Rhizobium favelukesii Phospho-2-dehydro-3-deoxyheptonate aldolase (aroG)

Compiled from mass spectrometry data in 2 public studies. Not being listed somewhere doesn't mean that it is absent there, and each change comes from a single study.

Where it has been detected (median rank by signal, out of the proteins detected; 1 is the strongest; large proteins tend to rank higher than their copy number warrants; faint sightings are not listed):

• cultured cells [rank 300 of 3300 (1 study)]

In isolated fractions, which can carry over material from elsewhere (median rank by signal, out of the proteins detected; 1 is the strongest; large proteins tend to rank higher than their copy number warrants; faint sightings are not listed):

• cultured cells, membranes [rank 58 of 2800 (1 study)]
• cultured cells, cytosol [rank 240 of 1800 (1 study)]